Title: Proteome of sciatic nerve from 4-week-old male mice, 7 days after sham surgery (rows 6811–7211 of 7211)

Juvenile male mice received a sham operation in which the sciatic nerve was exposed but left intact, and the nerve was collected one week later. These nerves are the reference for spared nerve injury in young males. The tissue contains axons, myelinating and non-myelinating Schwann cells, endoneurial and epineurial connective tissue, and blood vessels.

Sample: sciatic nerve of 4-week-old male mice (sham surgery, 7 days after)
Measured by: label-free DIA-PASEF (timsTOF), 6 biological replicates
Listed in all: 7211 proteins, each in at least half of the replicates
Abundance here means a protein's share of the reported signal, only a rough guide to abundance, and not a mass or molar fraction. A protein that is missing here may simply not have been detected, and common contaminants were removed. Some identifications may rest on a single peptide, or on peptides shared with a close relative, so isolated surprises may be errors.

rank	gene name	description	amount (ppm)	found in
6811	Cnnm2	Metal transporter CNNM2	4	6/6
6812	Phyhd1	Phytanoyl-CoA dioxygenase domain-containing protein 1	4	4/6
6813	Nptx2	Neuronal pentraxin-2	4	3/6
6814	Rbl2	Retinoblastoma-like protein 2	4	4/6
6815	Cdk13	Cyclin-dependent kinase 13	4	6/6
6816	Sp3	Transcription factor Sp3	4	5/6
6817	Sephs2	Selenide, water dikinase 2	4	6/6
6818	Ccnk	Cyclin-K	4	6/6
6819	Ttc26		3.9	4/6
6820	Igsf6	Immunoglobulin superfamily member 6	3.9	3/6
6821	Utp6	U3 small nucleolar RNA-associated protein 6 homolog	3.9	3/6
6822	Sgk3	Serine/threonine-protein kinase Sgk3	3.9	4/6
6823	Arhgap28	Rho GTPase-activating protein 28	3.9	4/6
6824	Npnt	Nephronectin	3.9	5/6
6825	Bmper	BMP-binding endothelial regulator protein	3.9	3/6
6826	Emilin3	EMILIN-3	3.9	3/6
6827	Sdc1	Syndecan-1	3.9	3/6
6828	Gpat4	Glycerol-3-phosphate acyltransferase 4	3.9	4/6
6829	Rasgrp2	RAS guanyl-releasing protein 2	3.9	6/6
6830	Cldn22	Claudin-22	3.9	5/6
6831	Il34	Interleukin-34	3.9	4/6
6832	Msr1	Macrophage scavenger receptor types I and II	3.8	3/6
6833	Slc1a3	Excitatory amino acid transporter 1	3.8	4/6
6834	Slc6a1	Sodium- and chloride-dependent GABA transporter 1	3.8	6/6
6835	Ccnt1	Cyclin-T1	3.8	5/6
6836	Fam210b	Protein FAM210B, mitochondrial	3.8	3/6
6837	Eapp	E2F-associated phosphoprotein	3.8	4/6
6838	Trak1	Trafficking kinesin-binding protein 1	3.8	3/6
6839	Cnot4	CCR4-NOT transcription complex subunit 4	3.8	5/6
6840	Npr3	Atrial natriuretic peptide receptor 3	3.8	4/6
6841	Slc17a6	Vesicular glutamate transporter 2	3.8	3/6
6842	Samd4b	Protein Smaug homolog 2	3.8	4/6
6843	Mnat1	CDK-activating kinase assembly factor MAT1	3.8	5/6
6844	Setd1a	Histone-lysine N-methyltransferase SETD1A	3.8	4/6
6845	Mettl21A	Protein N-lysine methyltransferase METTL21A	3.8	3/6
6846	St3gal4	CMP-N-acetylneuraminate-beta-galactosamide-alpha-2,3-sialyltransferase 4	3.8	4/6
6847	Fam136a	Protein FAM136A	3.8	4/6
6848	Notch1/Notch3	Neurogenic locus notch homolog protein 1	3.8	6/6
6849	Mars2	Methionine--tRNA ligase, mitochondrial	3.8	6/6
6850	Cibar1	CBY1-interacting BAR domain-containing protein 1	3.8	4/6
6851	Lrrc14	Leucine-rich repeat-containing protein 14	3.8	5/6
6852	Chuk	Inhibitor of nuclear factor kappa-B kinase subunit alpha	3.8	6/6
6853	Pex7	Peroxisomal targeting signal 2 receptor	3.8	4/6
6854	Slc38a9	Neutral amino acid transporter 9	3.8	4/6
6855	Trmt61a	tRNA (adenine(58)-N(1))-methyltransferase catalytic subunit TRMT61A	3.7	3/6
6856	Alkbh6	Probable RNA/DNA demethylase ALKBH6	3.7	4/6
6857	Cldn11	Claudin-11	3.7	6/6
6858	Sipa1l3	Signal-induced proliferation-associated 1-like protein 3	3.7	5/6
6859	Unc13d	Protein unc-13 homolog D	3.7	5/6
6860	Ap5b1	AP-5 complex subunit beta-1	3.7	5/6
6861	Cd99l2	CD99 antigen-like protein 2	3.7	4/6
6862	Angel2	Protein angel homolog 2	3.7	3/6
6863	Ucp3	Putative mitochondrial transporter UCP3	3.7	4/6
6864	Tfb1m	Dimethyladenosine transferase 1, mitochondrial	3.7	6/6
6865	Lrch2	Leucine-rich repeat and calponin homology domain-containing protein 2	3.7	6/6
6866	Emg1	Ribosomal RNA small subunit methyltransferase NEP1	3.7	3/6
6867	Vav3	Guanine nucleotide exchange factor VAV3	3.7	3/6
6868	Unc45b	Protein unc-45 homolog B	3.7	3/6
6869	Slit1/Slit2	Slit homolog 1 protein	3.7	4/6
6870	Hmgn3	High mobility group nucleosome-binding domain-containing protein 3	3.7	4/6
6871	Pla2r1	Secretory phospholipase A2 receptor	3.7	4/6
6872	Ints5	Integrator complex subunit 5	3.7	4/6
6873	Tpst2	Protein-tyrosine sulfotransferase 2	3.6	4/6
6874	Fbxw11	F-box/WD repeat-containing protein 11	3.6	3/6
6875	Fbxw5	F-box/WD repeat-containing protein 5	3.6	3/6
6876	Ccdc3	Coiled-coil domain-containing protein 3	3.6	3/6
6877	Sanbr	SANT and BTB domain regulator of class switch recombination	3.6	4/6
6878	Snx10	Sorting nexin-10	3.6	4/6
6879	Rbm12b1/Rbm12b2	RNA-binding protein 12B-A	3.6	3/6
6880	Pcdh19	Protocadherin-19	3.6	5/6
6881	Pex12	Peroxisome assembly protein 12	3.6	3/6
6882	B3galt6	Beta-1,3-galactosyltransferase 6	3.6	3/6
6883	Eeig1	Early estrogen-induced gene 1 protein	3.6	3/6
6884	Zfp37	Zinc finger protein 37	3.6	3/6
6885	Slc37a2	Glucose-6-phosphate exchanger SLC37A2	3.6	4/6
6886	Atxn1	Ataxin-1	3.6	5/6
6887	Rxrb	Retinoic acid receptor RXR-beta	3.6	6/6
6888	Map3k15/Map3k5	Mitogen-activated protein kinase kinase kinase 15	3.6	3/6
6889	Ric1	Guanine nucleotide exchange factor subunit RIC1	3.6	5/6
6890	Trmt1l	tRNA (guanine(27)-N(2))-dimethyltransferase	3.6	4/6
6891	Bap18		3.6	3/6
6892	Irf5	Interferon regulatory factor 5	3.6	3/6
6893	Dhps	Deoxyhypusine synthase	3.6	5/6
6894	Mcrs1	Microspherule protein 1	3.6	3/6
6895	Pde3b	cGMP-inhibited 3',5'-cyclic phosphodiesterase 3B	3.5	4/6
6896	Slco3a1	Solute carrier organic anion transporter family member 3A1	3.5	3/6
6897	Rgl1	Ral guanine nucleotide dissociation stimulator-like 1	3.5	4/6
6898	Sap30bp	SAP30-binding protein	3.5	3/6
6899	Ints8	Integrator complex subunit 8	3.5	4/6
6900	Hdac8	Histone deacetylase 8	3.5	4/6
6901	Asap3	Arf-GAP with SH3 domain, ANK repeat and PH domain-containing protein 3	3.5	4/6
6902	Abhd15	Protein ABHD15	3.5	3/6
6903	Tti1	TELO2-interacting protein 1 homolog	3.5	3/6
6904	Ccdc137	Coiled-coil domain-containing protein 137	3.5	4/6
6905	Ppp4r3b	Serine/threonine-protein phosphatase 4 regulatory subunit 3B	3.5	5/6
6906	Pik3ip1	Phosphoinositide-3-kinase-interacting protein 1	3.5	6/6
6907	Ears2	Nondiscriminating glutamyl-tRNA synthetase EARS2, mitochondrial	3.5	5/6
6908	Proz	Vitamin K-dependent protein Z	3.5	3/6
6909	Tpgs2	Tubulin polyglutamylase complex subunit 2	3.4	3/6
6910	Ric8b	Chaperone Ric-8B	3.4	4/6
6911	Gpatch11	G patch domain-containing protein 11	3.4	4/6
6912	Nsmce1	Non-structural maintenance of chromosomes element 1 homolog	3.4	4/6
6913	Ss18	Protein SSXT	3.4	3/6
6914	Ctdsp2	Carboxy-terminal domain RNA polymerase II polypeptide A small phosphatase 2	3.4	3/6
6915	Arsg	Arylsulfatase G	3.4	3/6
6916	Alpl	Alkaline phosphatase, tissue-nonspecific isozyme	3.4	3/6
6917	Fabp7	Fatty acid-binding protein, brain	3.4	3/6
6918	Phactr1/Phactr4	Phosphatase and actin regulator 1	3.4	6/6
6919	Gxylt1	Glucoside xylosyltransferase 1	3.4	4/6
6920	Igf2	Insulin-like growth factor 2	3.4	3/6
6921	Ddx20	Probable ATP-dependent RNA helicase DDX20	3.4	5/6
6922	Meaf6	Chromatin modification-related protein MEAF6	3.4	3/6
6923	Lztr1	Leucine-zipper-like transcriptional regulator 1	3.4	5/6
6924	Sp2	Transcription factor Sp2	3.4	6/6
6925	Zc3h13	Zinc finger CCCH domain-containing protein 13	3.4	4/6
6926	Azi2	5-azacytidine-induced protein 2	3.3	4/6
6927	Sema4d	Semaphorin-4D	3.3	6/6
6928	Scoc	Short coiled-coil protein	3.3	3/6
6929	B4galt5	Beta-1,4-galactosyltransferase 5	3.3	6/6
6930	Eny2	Transcription and mRNA export factor ENY2	3.3	3/6
6931	Rexo4	RNA exonuclease 4	3.3	4/6
6932	Ankrd49	Ankyrin repeat domain-containing protein 49	3.3	4/6
6933	Dhx32	Putative pre-mRNA-splicing factor ATP-dependent RNA helicase DHX32	3.3	5/6
6934	Prr14	Proline-rich protein 14	3.3	3/6
6935	Rnaseh2c	Ribonuclease H2 subunit C	3.3	3/6
6936	Fundc1	FUN14 domain-containing protein 1	3.3	3/6
6937	Tmem62	Transmembrane protein 62	3.3	4/6
6938	Card9	Caspase recruitment domain-containing protein 9	3.3	5/6
6939	Rtp4	Receptor-transporting protein 4	3.3	3/6
6940	Bace1	Beta-secretase 1	3.3	3/6
6941	Esf1	ESF1 homolog	3.2	3/6
6942	Cbll1	E3 ubiquitin-protein ligase Hakai	3.2	3/6
6943	Synrg	Synergin gamma	3.2	3/6
6944	Sh3bgr	SH3 domain-binding glutamic acid-rich protein	3.2	3/6
6945	Actr8	Actin-related protein 8	3.2	6/6
6946	Wasf3	Actin-binding protein WASF3	3.2	3/6
6947	Dcaf1	DDB1- and CUL4-associated factor 1	3.2	3/6
6948	Eif1b	Eukaryotic translation initiation factor 1b	3.2	4/6
6949	Lyst	Lysosomal-trafficking regulator	3.2	5/6
6950	Bst1	ADP-ribosyl cyclase/cyclic ADP-ribose hydrolase 2	3.2	4/6
6951	Ripor2	Rho family-interacting cell polarization regulator 2	3.2	6/6
6952	Prmt7	Protein arginine N-methyltransferase 7	3.2	3/6
6953	Mrpl3	Large ribosomal subunit protein uL3m	3.2	3/6
6954	Clec1a	C-type lectin domain family 1 member A	3.2	3/6
6955	Coq8b	Atypical kinase COQ8B, mitochondrial	3.2	4/6
6956	Abhd14a	Protein ABHD14A	3.2	5/6
6957	Ctnnbip1	Beta-catenin-interacting protein 1	3.1	3/6
6958	Eya3	Protein phosphatase EYA3	3.1	4/6
6959	Wdr19	WD repeat-containing protein 19	3.1	4/6
6960	Sema6c	Semaphorin-6C	3.1	5/6
6961	Sgsm1	Small G protein signaling modulator 1	3.1	3/6
6962	Ift74	Intraflagellar transport protein 74 homolog	3.1	3/6
6963	Brms1l	Breast cancer metastasis-suppressor 1-like protein	3.1	3/6
6964	Wac	WW domain-containing adapter protein with coiled-coil	3.1	4/6
6965	Slc30a5	Proton-coupled zinc antiporter SLC30A5	3.1	5/6
6966	Prkrip1	PRKR-interacting protein 1	3.1	4/6
6967	Nol10	Nucleolar protein 10	3.1	3/6
6968	Anln	Anillin	3.1	4/6
6969	Ing1	Inhibitor of growth protein 1	3.1	3/6
6970	Apoc4	Apolipoprotein C-IV	3	3/6
6971	Fbxl15	F-box/LRR-repeat protein 15	3	3/6
6972	Adcy7	Adenylate cyclase type 7	3	5/6
6973	Smyd3	Histone-lysine N-methyltransferase SMYD3	3	3/6
6974	Stard4	StAR-related lipid transfer protein 4	3	3/6
6975	Pyroxd2	Pyridine nucleotide-disulfide oxidoreductase domain-containing protein 2	3	4/6
6976	Med22	Mediator of RNA polymerase II transcription subunit 22	3	3/6
6977	N6amt1		3	3/6
6978	Retsat	All-trans-retinol 13,14-reductase	3	3/6
6979	Mon1b	Vacuolar fusion protein MON1 homolog B	3	5/6
6980	Kdm5a	Lysine-specific demethylase 5A	3	3/6
6981	Morc2a	ATPase MORC2A	3	3/6
6982	Mzt2	Mitotic-spindle organizing protein 2	3	5/6
6983	Slfn1	Schlafen family member 1	3	3/6
6984	Mid1	E3 ubiquitin-protein ligase Midline-1	3	3/6
6985	Prnd	Prion-like protein doppel	2.9	3/6
6986	Kptn	KICSTOR complex protein kaptin	2.9	3/6
6987	Cd300a	CMRF35-like molecule 8	2.9	3/6
6988	Depdc7	DEP domain-containing protein 7	2.9	3/6
6989	Utp23	rRNA-processing protein UTP23 homolog	2.9	4/6
6990	Prim1	DNA primase small subunit	2.9	3/6
6991	Ahdc1	Transcription factor Gibbin	2.9	4/6
6992	Clic5	Chloride intracellular channel protein 5	2.9	3/6
6993	Ing3	Inhibitor of growth protein 3	2.9	3/6
6994	Vps37b	Vacuolar protein sorting-associated protein 37B	2.9	3/6
6995	Arhgef16	Rho guanine nucleotide exchange factor 16	2.9	3/6
6996	Gpr108	Protein GPR108	2.9	4/6
6997	Gtpbp3	5-taurinomethyluridine-[tRNA] synthase subunit GTPB3, mitochondrial	2.9	5/6
6998	Brk1	Protein BRICK1	2.9	4/6
6999	Kif16b	Kinesin-like protein KIF16B	2.9	3/6
7000	Mfsd3	Major facilitator superfamily domain-containing protein 3	2.9	3/6
7001	Brd7	Bromodomain-containing protein 7	2.9	3/6
7002	Taf6	Transcription initiation factor TFIID subunit 6	2.9	6/6
7003	Slc4a10/Slc4a7/Slc4a8	Sodium-driven chloride bicarbonate exchanger	2.9	4/6
7004	Trim67	Tripartite motif-containing protein 67	2.8	4/6
7005	Sesn3	Sestrin-3	2.8	4/6
7006	Mbd1	Methyl-CpG-binding domain protein 1	2.8	3/6
7007	Hace1	E3 ubiquitin-protein ligase HACE1	2.8	4/6
7008	Mttp	Microsomal triglyceride transfer protein large subunit	2.8	6/6
7009	Klhl9	Kelch-like protein 9	2.8	3/6
7010	Mipep	Mitochondrial intermediate peptidase	2.8	3/6
7011	Stfa1	Stefin-1	2.8	3/6
7012	Smc6	Structural maintenance of chromosomes protein 6	2.8	3/6
7013	Mast3	Microtubule-associated serine/threonine-protein kinase 3	2.8	4/6
7014	Mmgt1	ER membrane protein complex subunit 5	2.8	4/6
7015	Mpo	Myeloperoxidase	2.8	3/6
7016	Flvcr1	Choline/ethanolamine transporter FLVCR1	2.8	4/6
7017	Colgalt2	Procollagen galactosyltransferase 2	2.8	3/6
7018	Tnk2	Activated CDC42 kinase 1	2.8	3/6
7019	Atf2/Atf7	Cyclic AMP-dependent transcription factor ATF-2	2.7	3/6
7020	Eif2ak3	Eukaryotic translation initiation factor 2-alpha kinase 3	2.7	4/6
7021	Pard3b	Partitioning defective 3 homolog B	2.7	3/6
7022	Frs2	Fibroblast growth factor receptor substrate 2	2.7	3/6
7023	Slc2a6	Solute carrier family 2, facilitated glucose transporter member 6	2.7	3/6
7024	Selenok	Selenoprotein K	2.7	3/6
7025	Kdm2b	Lysine-specific demethylase 2B	2.7	3/6
7026	Itprip	Inositol 1,4,5-trisphosphate receptor-interacting protein	2.7	3/6
7027	Tm6sf1	Transmembrane 6 superfamily member 1	2.7	3/6
7028	Lamc3	Laminin subunit gamma-3	2.7	5/6
7029	Igf2bp3	Insulin-like growth factor 2 mRNA-binding protein 3	2.7	4/6
7030	Lrrc4b	Leucine-rich repeat-containing protein 4B	2.7	3/6
7031	Rab11fip2	Rab11 family-interacting protein 2	2.7	3/6
7032	Cstpp1	Centriolar satellite-associated tubulin polyglutamylase complex regulator 1	2.6	3/6
7033	Stambpl1	AMSH-like protease	2.6	3/6
7034	Atp6v0d2	V-type proton ATPase subunit d 2	2.6	3/6
7035	Vstm4	V-set and transmembrane domain-containing protein 4	2.6	4/6
7036	Med17	Mediator of RNA polymerase II transcription subunit 17	2.6	3/6
7037	Ttbk2	Tau-tubulin kinase 2	2.6	3/6
7038	Abitram	Protein Abitram	2.6	4/6
7039	Polr3b	DNA-directed RNA polymerase III subunit RPC2	2.6	6/6
7040	C9orf72	Guanine nucleotide exchange factor C9orf72 homolog	2.6	6/6
7041	Klhl11	Kelch-like protein 11	2.6	4/6
7042	Brpf1	Peregrin	2.6	3/6
7043	Uri1	Unconventional prefoldin RPB5 interactor	2.5	3/6
7044	Tceal5	Transcription elongation factor A protein-like 5	2.5	5/6
7045	Atg13	Autophagy-related protein 13	2.5	3/6
7046	Suds3	Sin3 histone deacetylase corepressor complex component SDS3	2.5	3/6
7047	Trim13	E3 ubiquitin-protein ligase TRIM13	2.5	3/6
7048	Coq4	Ubiquinone biosynthesis protein COQ4 homolog, mitochondrial	2.5	4/6
7049	Met	Hepatocyte growth factor receptor	2.5	3/6
7050	Bach1	Transcription regulator protein BACH1	2.5	3/6
7051	Aifm3	Apoptosis-inducing factor 3	2.5	4/6
7052	Tesk1	Dual specificity testis-specific protein kinase 1	2.5	3/6
7053	Nfatc2ip	NFATC2-interacting protein	2.5	4/6
7054	Jak2	Tyrosine-protein kinase JAK2	2.5	3/6
7055	Tmem176a	Transmembrane protein 176A	2.4	3/6
7056	Tlcd2	TLC domain-containing protein 2	2.4	3/6
7057	Ercc3	General transcription and DNA repair factor IIH helicase/translocase subunit XPB	2.4	3/6
7058	Micall1	MICAL-like protein 1	2.4	3/6
7059	Il1rn	Interleukin-1 receptor antagonist protein	2.4	4/6
7060	Adgrl2	Adhesion G protein-coupled receptor L2	2.4	3/6
7061	Zfp41	Zinc finger protein 41	2.4	3/6
7062	Ccdc97	Coiled-coil domain-containing protein 97	2.4	4/6
7063	Hycc2	Hyccin 2	2.4	3/6
7064	Cebpz	CCAAT/enhancer-binding protein zeta	2.4	3/6
7065	Runx1	Runt-related transcription factor 1	2.4	4/6
7066	Dph1	2-(3-amino-3-carboxypropyl)histidine synthase subunit 1	2.4	3/6
7067	Stk17b	Serine/threonine-protein kinase 17B	2.4	5/6
7068	Cck	Cholecystokinin	2.4	3/6
7069	Naa11	N-alpha-acetyltransferase 11	2.3	3/6
7070	Elmod1	ELMO domain-containing protein 1	2.3	4/6
7071	Mier1	Mesoderm induction early response protein 1	2.3	3/6
7072	Tpd52l1	Tumor protein D53	2.3	3/6
7073	Heatr6	HEAT repeat-containing protein 6	2.3	3/6
7074	Bnip2	BCL2/adenovirus E1B 19 kDa protein-interacting protein 2	2.3	4/6
7075	Gtf2h3	General transcription factor IIH subunit 3	2.3	3/6
7076	Tfdp1	Transcription factor Dp-1	2.3	3/6
7077	Akap1	A-kinase anchor protein 1, mitochondrial	2.3	3/6
7078	Wdr73	Integrator complex assembly factor WDR73	2.3	4/6
7079	Evi2a	Protein EVI2A	2.3	5/6
7080	Tnfaip2	Tumor necrosis factor alpha-induced protein 2	2.3	3/6
7081	Golt1b	Vesicle transport protein GOT1B	2.3	6/6
7082	Kcna6	Potassium voltage-gated channel subfamily A member 6	2.2	3/6
7083	Cdc42ep5	Cdc42 effector protein 5	2.2	4/6
7084	Mageh1	Melanoma-associated antigen H1	2.2	4/6
7085	Gramd1a	Protein Aster-A	2.2	4/6
7086	Sec14l1	SEC14-like protein 1	2.2	3/6
7087	Taf9	Transcription initiation factor TFIID subunit 9	2.2	4/6
7088	Pcsk1	Neuroendocrine convertase 1	2.2	3/6
7089	Orc5	Origin recognition complex subunit 5	2.2	3/6
7090	Cdk19/Cdk8	Cyclin-dependent kinase 19	2.2	3/6
7091	Gatc	Glutamyl-tRNA(Gln) amidotransferase subunit C, mitochondrial	2.2	3/6
7092	Ranbp17/Xpo7	Ran-binding protein 17	2.2	6/6
7093	Aff4	AF4/FMR2 family member 4	2.2	3/6
7094	Cxxc1	CXXC-type zinc finger protein 1	2.2	3/6
7095	Trip13	Pachytene checkpoint protein 2 homolog	2.1	3/6
7096	Amotl1	Angiomotin-like protein 1	2.1	3/6
7097	Ankrd13b/Ankrd13d	Ankyrin repeat domain-containing protein 13B	2.1	4/6
7098	Kctd8	BTB/POZ domain-containing protein KCTD8	2.1	3/6
7099	Slc36a1	Proton-coupled amino acid transporter 1	2.1	3/6
7100	Snx25	Sorting nexin-25	2.1	3/6
7101	Med6	Mediator of RNA polymerase II transcription subunit 6	2.1	4/6
7102	Sphk1	Sphingosine kinase 1	2.1	3/6
7103	Odf2	Outer dense fiber protein 2	2.1	4/6
7104	Necab1	N-terminal EF-hand calcium-binding protein 1	2.1	3/6
7105	Sppl2b	Signal peptide peptidase-like 2B	2.1	3/6
7106	Rrp7a	Ribosomal RNA-processing protein 7 homolog A	2.1	3/6
7107	Nudt17	m7GpppN-mRNA hydrolase NUDT17	2.1	3/6
7108	Sugp2	SURP and G-patch domain-containing protein 2	2.1	4/6
7109	Dnajc30	DnaJ homolog subfamily C member 30, mitochondrial	2.1	3/6
7110	Slc30a6	Zinc transporter 6	2.1	3/6
7111	Inpp4b	Type II inositol 3,4-bisphosphate 4-phosphatase	2	4/6
7112	Kdelr3	ER lumen protein-retaining receptor 3	2	3/6
7113	Gemin6	Gem-associated protein 6	2	4/6
7114	Acp5	Tartrate-resistant acid phosphatase type 5	2	3/6
7115	Trim26	Tripartite motif-containing protein 26	2	3/6
7116	Kiaa1671	Uncharacterized protein KIAA1671	2	3/6
7117	Pan3	PAN2-PAN3 deadenylation complex subunit Pan3	2	4/6
7118	Cracd	Capping protein-inhibiting regulator of actin dynamics	2	3/6
7119	Rrp1	Ribosomal RNA processing protein 1 homolog A	2	3/6
7120	Sgf29	SAGA-associated factor 29	2	3/6
7121	Tmc6	Transmembrane channel-like protein 6	2	3/6
7122	Dcun1d3	DCN1-like protein 3	2	4/6
7123	Tmco3	Transmembrane and coiled-coil domain-containing protein 3	1.9	3/6
7124	Mmp3	Stromelysin-1	1.9	3/6
7125	Ppp1r13l	RelA-associated inhibitor	1.9	3/6
7126	Hps3	BLOC-2 complex member HPS3	1.9	4/6
7127	Slc4a3	Anion exchange protein 3	1.9	3/6
7128	Tnip2	TNFAIP3-interacting protein 2	1.9	3/6
7129	Stard8	StAR-related lipid transfer protein 8	1.9	4/6
7130	Nova1/Nova2	RNA-binding protein Nova-1	1.9	3/6
7131	Itga2b	Integrin alpha-IIb	1.9	3/6
7132	Supt7l	STAGA complex 65 subunit gamma	1.9	3/6
7133	Inpp5e	Phosphatidylinositol polyphosphate 5-phosphatase type IV	1.9	3/6
7134	Znf276	Zinc finger protein 276	1.9	3/6
7135	Ecm2	Extracellular matrix protein 2	1.9	3/6
7136	Pign	GPI ethanolamine phosphate transferase 1	1.9	3/6
7137	Afg3l1/Afg3l2	Mitochondrial inner membrane m-AAA protease component AFG3L1	1.8	5/6
7138	Gtpbp10	GTP-binding protein 10	1.8	3/6
7139	Ncoa2	Nuclear receptor coactivator 2	1.8	3/6
7140	Polr2m	DNA-directed RNA polymerase II subunit GRINL1A	1.8	3/6
7141	Pwwp3a	PWWP domain-containing DNA repair factor 3A	1.8	3/6
7142	H2ac21/H2ax	Histone H2A type 2-B	1.8	3/6
7143	Shprh	E3 ubiquitin-protein ligase SHPRH	1.8	3/6
7144	Urgcp	Up-regulator of cell proliferation	1.8	3/6
7145	Ddn	Dendrin	1.8	3/6
7146	Kctd9	BTB/POZ domain-containing protein KCTD9	1.8	3/6
7147	Nmes1	Normal mucosa of esophagus-specific gene 1 protein	1.8	3/6
7148	Rfx5	DNA-binding protein Rfx5	1.8	4/6
7149	Extl3	Exostosin-like 3	1.8	3/6
7150	Dbr1	Lariat debranching enzyme	1.8	3/6
7151	Rsbn1	Lysine-specific demethylase 9	1.8	4/6
7152	Anapc11	Anaphase-promoting complex subunit 11	1.7	3/6
7153	Ints14	Integrator complex subunit 14	1.7	3/6
7154	Glcci1	Glucocorticoid-induced transcript 1 protein	1.7	3/6
7155	Hdac7	Histone deacetylase 7	1.7	3/6
7156	Trim30a	Tripartite motif-containing protein 30A	1.7	3/6
7157	Mmp23	Matrix metalloproteinase-23	1.7	3/6
7158	Pou2f1	POU domain, class 2, transcription factor 1	1.7	3/6
7159	Bbs4	BBSome complex member BBS4	1.7	4/6
7160	Trpc4ap	Short transient receptor potential channel 4-associated protein	1.7	3/6
7161	Sh3gl3	Endophilin-A3	1.7	3/6
7162	Akr1c18/Akr1c21	Aldo-keto reductase family 1 member C18	1.7	3/6
7163	Tspan13	Tetraspanin-13	1.6	3/6
7164	Lrrc41	Leucine-rich repeat-containing protein 41	1.6	3/6
7165	Isg20	Interferon-stimulated gene 20 kDa protein	1.6	4/6
7166	Ebag9	Receptor-binding cancer antigen expressed on SiSo cells	1.6	3/6
7167	Foxd3	Forkhead box protein D3	1.6	4/6
7168	Pcnx3	Pecanex-like protein 3	1.6	4/6
7169	Noc3l	Nucleolar complex protein 3 homolog	1.6	4/6
7170	Brd1	Bromodomain-containing protein 1	1.6	3/6
7171	Heph	Hephaestin	1.6	4/6
7172	Manbal	Protein MANBAL	1.6	3/6
7173	Slc25a36	Solute carrier family 25 member 36	1.6	3/6
7174	Bnc2	Zinc finger protein basonuclin-2	1.6	3/6
7175	Vldlr	Very low-density lipoprotein receptor	1.6	4/6
7176	C1qtnf6	Complement C1q tumor necrosis factor-related protein 6	1.5	3/6
7177	Etfrf1	Electron transfer flavoprotein regulatory factor 1	1.5	3/6
7178	Cdc42ep3	Cdc42 effector protein 3	1.5	3/6
7179	Ap4s1	AP-4 complex subunit sigma-1	1.5	5/6
7180	Trpm7	Transient receptor potential cation channel subfamily M member 7	1.5	3/6
7181	Dhx40	Probable ATP-dependent RNA helicase DHX40	1.5	3/6
7182	Senp2	Sentrin-specific protease 2	1.5	3/6
7183	Rif1	Telomere-associated protein RIF1	1.5	3/6
7184	Gimap8	GTPase IMAP family member 8	1.4	3/6
7185	Cblb	E3 ubiquitin-protein ligase CBL-B	1.4	3/6
7186	Tspan4	Tetraspanin-4	1.4	3/6
7187	Rem1	GTP-binding protein REM 1	1.4	3/6
7188	Fuom	Fucose mutarotase	1.4	4/6
7189	Ptrh1	Probable peptidyl-tRNA hydrolase	1.4	6/6
7190	Prim2	DNA primase large subunit	1.4	3/6
7191	Ppp1r14c	Protein phosphatase 1 regulatory subunit 14C	1.4	3/6
7192	Ddx28	Probable ATP-dependent RNA helicase DDX28	1.3	3/6
7193	Chchd7	Coiled-coil-helix-coiled-coil-helix domain-containing protein 7	1.3	3/6
7194	Cic	Protein capicua homolog	1.3	4/6
7195	Gprasp2	G-protein coupled receptor-associated sorting protein 2	1.2	3/6
7196	Icoslg	ICOS ligand	1.2	3/6
7197	Dop1a	Protein DOP1A	1.2	3/6
7198	Trpm4	Transient receptor potential cation channel subfamily M member 4	1.2	3/6
7199	Tprn	Taperin	1.1	3/6
7200	Prrc2b	Protein PRRC2B	1.1	3/6
7201	Mtrf1l	Peptide chain release factor 1-like, mitochondrial	1.1	3/6
7202	Spsb2	SPRY domain-containing SOCS box protein 2	1.1	3/6
7203	Nktr	NK-tumor recognition protein	1	3/6
7204	Ddx52	Probable ATP-dependent RNA helicase DDX52	0.97	3/6
7205	Ttc17	Tetratricopeptide repeat protein 17	0.96	5/6
7206	Fam83h	Protein FAM83H	0.93	4/6
7207	Wnk2	Serine/threonine-protein kinase WNK2	0.92	3/6
7208	Nthl1	Endonuclease III-like protein 1	0.88	3/6
7209	Pkia	cAMP-dependent protein kinase inhibitor alpha	0.83	3/6
7210	Cela1	Chymotrypsin-like elastase family member 1	0.8	3/6
7211	Mfsd6	Major facilitator superfamily domain-containing protein 6	0.58	3/6